== Hemoglobin subunit beta (HBB) in Sus scrofa ==

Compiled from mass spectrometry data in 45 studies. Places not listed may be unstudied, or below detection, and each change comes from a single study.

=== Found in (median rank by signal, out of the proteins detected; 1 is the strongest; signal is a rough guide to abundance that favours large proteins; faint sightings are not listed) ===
* endometrium — no. 1 of 5100 (1 study)
* lung — no. 1 of 4200 (2 studies)
* liver — no. 1 of 1500 (1 study)
* lung — no. 2 of 2800 (2 studies, 1 to 2)
* lung upper lobe — no. 3 of 2900 (1 study)
* pituitary gland — no. 5 of 6400 (1 study)
* lung lower lobe — no. 4 of 3200 (1 study)
* heart — no. 4 of 1700 (3 studies, 3 to 5)
* adenohypophysis — no. 5 of 2600 (1 study)
* airway leukocytes — no. 5 of 2400 (1 study)
* breast — no. 5 of 2200 (1 study)
* glomerulus — no. 4 of 1400 (1 study)
* jejunum (Sus scrofa domesticus with Porcine epidemic diarrhea virus) — no. 4 of 1300 (1 study)
* duodenum — no. 8 of 3500 (1 study)
* jejunum — no. 5 of 1300 (1 study)
* cecum — no. 9 of 3500 (1 study)
* retina — no. 2 of 170 (1 study)
* right atrium — no. 12 of 5200 (1 study)
* stomach fundus — no. 9 of 2400 (1 study)
* maxillary alveolar bone — no. 4 of 430 (1 study)
* mandibular alveolar bone — no. 4 of 400 (1 study)
* left ventricle — no. 15 of 5000 (1 study)
* heart left ventricle — no. 11 of 2400 (2 studies, 6 to 16)
* distal colon — no. 14 of 3200 (1 study)
* right ventricle — no. 18 of 5000 (1 study)
* proximal colon — no. 23 of 3500 (1 study)
* blood plasma — no. 16 of 1000 (1 study)
* skeletal muscle (upper arm) — no. 21 of 1600 (1 study)
* left atrium — no. 41 of 5200 (1 study)
* stomach pylorus — no. 33 of 3000 (1 study)
* skeletal muscle — no. 27 of 1800 (4 studies, 15 to 45)
* skeletal muscle (thigh) — no. 31 of 1700 (1 study)
* triceps brachii muscle — no. 24 of 950 (1 study)
* pancreas — no. 80 of 6500 (2 studies, 7 to 150)
* liver — no. 70 of 3700 (2 studies, 1 to 140)
* fermented sausage (Sus scrofa with Lactococcus lactis) — no. 54 of 1900 (1 study)
* skeletal muscle — no. 38 of 780 (1 study)
* granulosa cells — no. 90 of 4300 (1 study)
* biceps femoris muscle — no. 45 of 910 (1 study)
* artery — no. 77 of 2100 (1 study)
* blood serum — no. 30 of 320 (1 study)
* jejunum — no. 120 of 3500 (1 study)
* ileum — no. 130 of 3300 (1 study)
* kidney — no. 190 of 3300 (1 study)
* cerebral cortex — no. 340 of 4600 (1 study)
* feces (microbial community with Sus scrofa domesticus) — no. 81 of 160 (1 study)
* caudate nucleus — no. 680 of 5100 (1 study)
* sperm — no. 400 of 1300 (1 study)
* bladder urothelium — no. 320 of 490 (1 study)

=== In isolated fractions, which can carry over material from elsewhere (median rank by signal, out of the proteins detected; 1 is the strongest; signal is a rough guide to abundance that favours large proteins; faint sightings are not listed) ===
* kidney, cytosol — no. 3 of 1600 (1 study)
* liver, microsomes — no. 6 of 1600 (1 study)
* liver, cytosol — no. 8 of 1300 (1 study)
* liver, microsomes — no. 4 of 240 (1 study)
* artery, decellularized extracellular matrix — no. 20 of 2400 (1 study)
* small intestine, decellularized extracellular matrix — no. 22 of 320 (1 study)
* small intestine, extracellular matrix — no. 35 of 700 (1 study)
* blood plasma, depleted of abundant proteins — no. 48 of 1100 (1 study)
* stomach, decellularized extracellular matrix — no. 34 of 310 (1 study)
* breast, decellularized extracellular matrix — no. 85 of 1300 (1 study)
* heart, extracellular matrix — no. 73 of 530 (1 study)
* wastewater, soluble fraction (Homo sapiens with Sus scrofa with Gallus gallus with Bos taurus with Rattus norvegicus with Mus musculus) — no. 150 of 620 (1 study)

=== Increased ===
* backfat of Ningxiang barrow pigs; 240 days vs 60 days of age: 1.8x (n=3)
* backfat of Ningxiang barrow pigs; 360 days vs 60 days of age: 1.6x (n=3)
* albumin-depleted blood plasma of male Göttingen minipigs; 10 days after 2.1 Gy total body irradiation vs before irradiation: 7.7x (n=16)
* blood plasma of female Yorkshire pigs depleted of abundant proteins, 36 h into the experiment; abdominal sepsis with early APRV vs sham laparotomy: 2.4x (n=4)

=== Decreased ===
* liver microsomes of Göttingen minipigs; postnatal day 28 vs adult: 6.1x (n=4)
* liver microsomes of Göttingen minipigs; postnatal day 7 vs adult: 3x (n=4)
* liver microsomes of Göttingen minipigs; postnatal day 3 vs adult: 2.3x (n=4)
* saliva of weaned male Large White piglets; meningitis caused by Streptococcus suis vs healthy: 1.5x (n=10)